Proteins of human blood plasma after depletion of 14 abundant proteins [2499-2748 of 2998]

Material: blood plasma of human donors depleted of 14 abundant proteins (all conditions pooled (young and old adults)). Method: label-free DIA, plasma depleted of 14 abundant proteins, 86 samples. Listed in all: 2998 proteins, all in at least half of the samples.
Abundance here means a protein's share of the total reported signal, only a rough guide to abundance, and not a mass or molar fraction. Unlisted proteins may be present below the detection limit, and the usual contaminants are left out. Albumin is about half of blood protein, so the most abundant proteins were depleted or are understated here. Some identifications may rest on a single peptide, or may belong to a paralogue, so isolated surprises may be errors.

gene	protein_name	abundance (ppm)
CA11	Carbonic anhydrase-related protein 11	0.27
BMP6	Bone morphogenetic protein 6	0.27
SLC4A1	Band 3 anion transport protein	0.27
SIRPB2	Signal-regulatory protein beta-2	0.27
MAP4	Microtubule-associated protein 4	0.26
PDGFB	Platelet-derived growth factor subunit B	0.26
PGRMC1	Membrane-associated progesterone receptor component 1	0.26
VPS25	Vacuolar protein-sorting-associated protein 25	0.26
NSF	Vesicle-fusing ATPase	0.26
PLA2R1	Secretory phospholipase A2 receptor	0.26
ENTPD7	Ectonucleoside triphosphate diphosphohydrolase 7	0.26
CAD	Multifunctional protein CAD	0.26
RAET1L/RAET1G/ULBP2	UL16-binding protein 6	0.26
PICALM	Phosphatidylinositol-binding clathrin assembly protein	0.26
NAA15	N-alpha-acetyltransferase 15, NatA auxiliary subunit	0.26
ECPAS	Proteasome adapter and scaffold protein ECM29	0.26
PLAA	Phospholipase A-2-activating protein	0.26
IL10RB	Interleukin-10 receptor subunit beta	0.26
PPIL1	Peptidyl-prolyl cis-trans isomerase-like 1	0.26
TPK1	Thiamine pyrophosphokinase 1	0.26
PKP1	Plakophilin-1	0.26
REG1B	Lithostathine-1-beta	0.26
BPIFB2	BPI fold-containing family B member 2	0.26
ASMTL	Probable bifunctional dTTP/UTP pyrophosphatase/methyltransferase protein	0.25
ADISSP	Adipose-secreted signaling protein	0.25
GK	Glycerol kinase	0.25
BOLA2	BolA-like protein 2	0.25
NEK9	Serine/threonine-protein kinase Nek9	0.25
ARHGAP4	Rho GTPase-activating protein 4	0.25
CNST	Consortin	0.25
RILPL2	RILP-like protein 2	0.25
EPDR1	Mammalian ependymin-related protein 1	0.25
PKN1	Serine/threonine-protein kinase N1	0.25
TTLL12	Tubulin--tyrosine ligase-like protein 12	0.25
DYNC1H1	Cytoplasmic dynein 1 heavy chain 1	0.25
MEP1B	Meprin A subunit beta	0.25
GALNT15	Polypeptide N-acetylgalactosaminyltransferase 15	0.25
KLRB1	Killer cell lectin-like receptor subfamily B member 1	0.25
XYLT1	Xylosyltransferase 1	0.25
CDC42BPB	Serine/threonine-protein kinase MRCK beta	0.25
MANEAL	Glycoprotein endo-alpha-1,2-mannosidase-like protein	0.25
LEG1	Protein LEG1 homolog	0.25
IGLV1-44	Immunoglobulin lambda variable 1-44	0.25
MMP7	Matrilysin	0.25
FN3KRP	Ketosamine-3-kinase	0.25
NPL	N-acetylneuraminate lyase	0.25
TBC1D13	TBC1 domain family member 13	0.25
ADAMTSL3	ADAMTS-like protein 3	0.25
PDCD6	Programmed cell death protein 6	0.24
LNPEP	Leucyl-cystinyl aminopeptidase	0.24
WDR13	WD repeat-containing protein 13	0.24
PPT1	Palmitoyl-protein thioesterase 1	0.24
FKBP2	Peptidyl-prolyl cis-trans isomerase FKBP2	0.24
GASK1B	Golgi-associated kinase 1B	0.24
EIF3L	Eukaryotic translation initiation factor 3 subunit L	0.24
FCRL6	Fc receptor-like protein 6	0.24
NECTIN4	Nectin-4	0.24
ARHGAP17	Rho GTPase-activating protein 17	0.24
USP7	Ubiquitin carboxyl-terminal hydrolase 7	0.24
RARS1	Arginine--tRNA ligase, cytoplasmic	0.24
KERA	Keratocan	0.24
RUVBL2	RuvB-like 2	0.24
POGLUT2	Protein O-glucosyltransferase 2	0.24
AIDA	Axin interactor, dorsalization-associated protein	0.24
KPNA6	Importin subunit alpha-7	0.23
IGKV2D-29	Immunoglobulin kappa variable 2D-29	0.23
TGFB1I1	Transforming growth factor beta-1-induced transcript 1 protein	0.23
RPL10A	Large ribosomal subunit protein uL1	0.23
SLK	STE20-like serine/threonine-protein kinase	0.23
ARHGEF1	Rho guanine nucleotide exchange factor 1	0.23
OSBP	Oxysterol-binding protein 1	0.23
CD2AP	CD2-associated protein	0.23
COPG1	Coatomer subunit gamma-1	0.23
KIAA1549	UPF0606 protein KIAA1549	0.23
CRABP2	Cellular retinoic acid-binding protein 2	0.23
SMAP1	Stromal membrane-associated protein 1	0.23
TTC38	Tetratricopeptide repeat protein 38	0.23
ARRB2	Beta-arrestin-2	0.23
RUFY1	RUN and FYVE domain-containing protein 1	0.23
RPS12	Small ribosomal subunit protein eS12	0.23
RPL12	Large ribosomal subunit protein uL11	0.23
HSD17B4	Peroxisomal multifunctional enzyme type 2	0.23
TRAPPC3	Trafficking protein particle complex subunit 3	0.23
BCAT1	Branched-chain-amino-acid aminotransferase, cytosolic	0.23
ST8SIA5	Alpha-2,8-sialyltransferase 8E	0.23
PCCA	Propionyl-CoA carboxylase alpha chain, mitochondrial	0.23
DDX6	Probable ATP-dependent RNA helicase DDX6	0.23
KPNA3	Importin subunit alpha-4	0.23
BAG3	BAG family molecular chaperone regulator 3	0.23
CEACAM6	Cell adhesion molecule CEACAM6	0.23
UBAC1	Ubiquitin-associated domain-containing protein 1	0.23
CPS1	Carbamoyl-phosphate synthase [ammonia], mitochondrial	0.23
KLK1	Kallikrein-1	0.23
NIBAN1	Protein Niban 1	0.22
MANEA	Glycoprotein endo-alpha-1,2-mannosidase	0.22
MDGA1	MAM domain-containing glycosylphosphatidylinositol anchor protein 1	0.22
OTUD6B	Deubiquitinase OTUD6B	0.22
BMP3	Bone morphogenetic protein 3	0.22
MATN3	Matrilin-3	0.22
RABL6	Rab-like protein 6	0.22
SNX5	Sorting nexin-5	0.22
MOB3C	MOB kinase activator 3C	0.22
NRDC	Nardilysin	0.22
ADPGK	ADP-dependent glucokinase	0.22
FLRT2	Leucine-rich repeat transmembrane protein FLRT2	0.22
EHBP1L1	EH domain-binding protein 1-like protein 1	0.22
B4GALT3	Beta-1,4-galactosyltransferase 3	0.22
CHST1	Carbohydrate sulfotransferase 1	0.22
RPS6KA3	Ribosomal protein S6 kinase alpha-3	0.22
CLIP2	CAP-Gly domain-containing linker protein 2	0.22
TMEM132E	Transmembrane protein 132E	0.22
UMPS	Uridine 5'-monophosphate synthase	0.22
CHSY3	Chondroitin sulfate synthase 3	0.22
PPM1L	Protein phosphatase 1L	0.22
CDA	Cytidine deaminase	0.22
TRIM25	E3 ubiquitin/ISG15 ligase TRIM25	0.22
GIP	Gastric inhibitory polypeptide	0.22
EDF1	Endothelial differentiation-related factor 1	0.21
TBC1D22A	TBC1 domain family member 22A	0.21
DPP9	Dipeptidyl peptidase 9	0.21
NADSYN1	Glutamine-dependent NAD(+) synthetase	0.21
ENTPD4	Ectonucleoside triphosphate diphosphohydrolase 4	0.21
DHX29	ATP-dependent RNA helicase DHX29	0.21
LSM2	U6 snRNA-associated Sm-like protein LSm2	0.21
GAL3ST4	Galactose-3-O-sulfotransferase 4	0.21
UBA2	SUMO-activating enzyme subunit 2	0.21
MFGE8	Lactadherin	0.21
LGALS4	Galectin-4	0.21
IRGQ	Immunity-related GTPase family Q protein	0.21
NBEAL2	Neurobeachin-like protein 2	0.21
CUL2	Cullin-2	0.21
AOX1	Aldehyde oxidase	0.2
ATP5F1B	ATP synthase F(1) complex subunit beta, mitochondrial	0.2
CCN3	CCN family member 3	0.2
NTN4	Netrin-4	0.2
NUDT9	ADP-ribose pyrophosphatase, mitochondrial	0.2
CAMK2A	Calcium/calmodulin-dependent protein kinase type II subunit alpha	0.2
CGREF1	Cell growth regulator with EF hand domain protein 1	0.2
ADAMTS2	A disintegrin and metalloproteinase with thrombospondin motifs 2	0.2
SMYD3	Histone-lysine N-methyltransferase SMYD3	0.2
VAV1	Proto-oncogene vav	0.2
SLC44A1	Choline transporter-like protein 1	0.2
PSMC1	26S proteasome regulatory subunit 4	0.2
ZC3HAV1L	Zinc finger CCCH-type antiviral protein 1-like	0.2
IGHV3-30/IGHV3-30-5	Immunoglobulin heavy variable 3-30	0.2
SCPEP1	Retinoid-inducible serine carboxypeptidase	0.2
SLIT2	Slit homolog 2 protein	0.2
CUL5	Cullin-5	0.2
PYCARD	Apoptosis-associated speck-like protein containing a CARD	0.2
FNBP1L	Formin-binding protein 1-like	0.2
NDST2	Bifunctional heparan sulfate N-deacetylase/N-sulfotransferase 2	0.2
TGM2	Protein-glutamine gamma-glutamyltransferase 2	0.19
SMOC1	SPARC-related modular calcium-binding protein 1	0.19
SNX12	Sorting nexin-12	0.19
F2RL3	Proteinase-activated receptor 4	0.19
CIDEB	Lipid transferase CIDEB	0.19
RIDA	2-iminobutanoate/2-iminopropanoate deaminase	0.19
NUDCD1	NudC domain-containing protein 1	0.19
GDF11	Growth/differentiation factor 11	0.19
STON2	Stonin-2	0.19
MYO18A	Unconventional myosin-XVIIIa	0.19
TBC1D23	TBC1 domain family member 23	0.19
ANGPT2	Angiopoietin-2	0.19
RPS3	Small ribosomal subunit protein uS3	0.19
PPP2CB	Serine/threonine-protein phosphatase 2A catalytic subunit beta isoform	0.19
SH3GLB2	Endophilin-B2	0.19
NUMB	Protein numb homolog	0.19
ADAM23	Disintegrin and metalloproteinase domain-containing protein 23	0.19
PLCB4	1-phosphatidylinositol 4,5-bisphosphate phosphodiesterase beta-4	0.19
PMM2	Phosphomannomutase 2	0.18
CST1	Cystatin-SN	0.18
ABRAXAS2	BRISC complex subunit Abraxas 2	0.18
STXBP5	Syntaxin-binding protein 5	0.18
FAM3D	Protein FAM3D	0.18
IFT88	Intraflagellar transport protein 88 homolog	0.18
IL17RA	Interleukin-17 receptor A	0.18
MAMDC4	Apical endosomal glycoprotein	0.18
ANGPT1	Angiopoietin-1	0.18
PPP6R3	Serine/threonine-protein phosphatase 6 regulatory subunit 3	0.18
ISG15	Ubiquitin-like protein ISG15	0.18
PSMG2	Proteasome assembly chaperone 2	0.18
STK4	Serine/threonine-protein kinase 4	0.18
PRKAB1	5'-AMP-activated protein kinase subunit beta-1	0.18
SCGB1A1	Uteroglobin	0.18
KIFC3	Kinesin-like protein KIFC3	0.18
NAA10	N-alpha-acetyltransferase 10	0.18
HAL	Histidine ammonia-lyase	0.18
APIP	Methylthioribulose-1-phosphate dehydratase	0.18
ANKRD13D/ANKRD13A	Ankyrin repeat domain-containing protein 13D	0.18
HSPA9	Stress-70 protein, mitochondrial	0.18
BPI	Bactericidal permeability-increasing protein	0.18
ADPRS	ADP-ribosylhydrolase ARH3	0.18
SERBP1	SERPINE1 mRNA-binding protein 1	0.18
GIMAP4	GTPase IMAP family member 4	0.18
KLC1	Kinesin light chain 1	0.18
LPP	Lipoma-preferred partner	0.17
RO60	RNA-binding protein RO60	0.17
PDGFD	Platelet-derived growth factor D	0.17
SMAD3/SMAD2	Mothers against decapentaplegic homolog 3	0.17
CACNA2D3	Voltage-dependent calcium channel subunit alpha-2/delta-3	0.17
CRB2	Protein crumbs homolog 2	0.17
CRLF1	Cytokine receptor-like factor 1	0.17
DPEP3	Dipeptidase 3	0.17
TBCC	Tubulin-specific chaperone C	0.17
TENM2	Teneurin-2	0.17
MTM1	Myotubularin	0.17
ITPA	Inosine triphosphate pyrophosphatase	0.17
CIRBP	Cold-inducible RNA-binding protein	0.17
ITGAE	Integrin alpha-E	0.17
RBM8A	RNA-binding protein 8A	0.17
ABCE1	ATP-binding cassette sub-family E member 1	0.17
CRACD	Capping protein-inhibiting regulator of actin dynamics	0.17
SEC24D	Protein transport protein Sec24D	0.16
CNBP	CCHC-type zinc finger nucleic acid binding protein	0.16
LRRC70	Leucine-rich repeat-containing protein 70	0.16
NHERF2	Na(+)/H(+) exchange regulatory cofactor NHE-RF2	0.16
C2CD5	C2 domain-containing protein 5	0.16
ATP6AP1	V-type proton ATPase subunit S1	0.16
SFTPB	Pulmonary surfactant-associated protein B	0.16
FAM151A	Protein FAM151A	0.16
ARMH4	Armadillo-like helical domain-containing protein 4	0.16
UCHL3	Ubiquitin carboxyl-terminal hydrolase isozyme L3	0.16
AOC1	Diamine oxidase [copper-containing]	0.16
IFT25	Intraflagellar transport protein 25 homolog	0.16
RPS2	Small ribosomal subunit protein uS5	0.16
TYRP1	5,6-dihydroxyindole-2-carboxylic acid oxidase	0.16
POFUT1	GDP-fucose protein O-fucosyltransferase 1	0.16
USP24	Ubiquitin carboxyl-terminal hydrolase 24	0.16
TPMT	Thiopurine S-methyltransferase	0.16
DAB2	Disabled homolog 2	0.16
RPN1	Dolichyl-diphosphooligosaccharide--protein glycosyltransferase subunit 1	0.16
GALK1	Galactokinase	0.16
LPAL2	Putative apolipoprotein(a)-like protein 2	0.16
BICD2	Protein bicaudal D homolog 2	0.16
ASGR1	Asialoglycoprotein receptor 1	0.16
CRYZL1	Quinone oxidoreductase-like protein 1	0.16
FES	Tyrosine-protein kinase Fes/Fps	0.15
STC1	Stanniocalcin-1	0.15
PSMC5	26S proteasome regulatory subunit 8	0.15
RPS13	Small ribosomal subunit protein uS15	0.15
COLGALT1	Procollagen galactosyltransferase 1	0.15
ARHGEF2	Rho guanine nucleotide exchange factor 2	0.15
IGLV6-57	Immunoglobulin lambda variable 6-57	0.15
APOBR	Apolipoprotein B receptor	0.15
DYNC1LI1	Cytoplasmic dynein 1 light intermediate chain 1	0.15
UBE2G1	Ubiquitin-conjugating enzyme E2 G1	0.15
SH3GLB1	Endophilin-B1	0.15
CST7	Cystatin-F	0.15
UPF1	Regulator of nonsense transcripts 1	0.15
ARHGEF7	Rho guanine nucleotide exchange factor 7	0.15